## Proteins captured by the alkyne oxadiazolone probe HPOXyne in Staphylococcus aureus NCTC 8325

Oxadiazolones are small molecules that covalently attach to the catalytic serine or cysteine of many enzymes. HPOX is the member of this family that impairs biofilm formation. Live bacteria were incubated overnight with a clickable alkyne version of HPOX or with DMSO alone. After lysis, probe-bound proteins were tagged with desthiobiotin by click chemistry, enriched on streptavidin and compared with the no-probe pull-down.

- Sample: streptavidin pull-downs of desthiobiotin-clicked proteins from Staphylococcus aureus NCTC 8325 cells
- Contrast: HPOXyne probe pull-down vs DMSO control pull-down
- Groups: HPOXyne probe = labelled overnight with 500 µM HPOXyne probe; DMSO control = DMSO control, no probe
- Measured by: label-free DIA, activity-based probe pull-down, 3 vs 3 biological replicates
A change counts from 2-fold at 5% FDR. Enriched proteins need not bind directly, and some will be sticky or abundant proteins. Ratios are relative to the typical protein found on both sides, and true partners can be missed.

Of 1215 proteins tested, 6 were enriched.

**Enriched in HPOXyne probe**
hlb (Phospholipase C) [Q2FWP1]: 7.2-fold, q=0.01; lip2 (Lipase 2) [Q2G155]: 6.2-fold, q=0.01; SAOUHSC_00195 (Probable acetyl-CoA acyltransferase) [Q2G1D0]: 2.6-fold, q=0.04.

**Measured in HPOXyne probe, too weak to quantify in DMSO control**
SAOUHSC_02645 (Uncharacterized HTH-type transcriptional regulator SAOUHSC_02645) [Q2FVQ7]: 3/3 replicates; SAOUHSC_01488 (Heptaprenyl pyrophosphate synthase subunit A) [Q2FYG4]: 3/3 replicates; SAOUHSC_00917 (YbhB/YbcL family Raf kinase inhibitor-like protein) [Q2FZS3]: 3/3 replicates.

The most enriched proteins include secreted virulence enzymes, lipase 2 and phospholipase C, along with an acetyl-CoA acyltransferase. Enrichment over a no-probe control shows which proteins the probe labels. It does not by itself show that the enzyme is inhibited, and abundant proteins are captured more easily.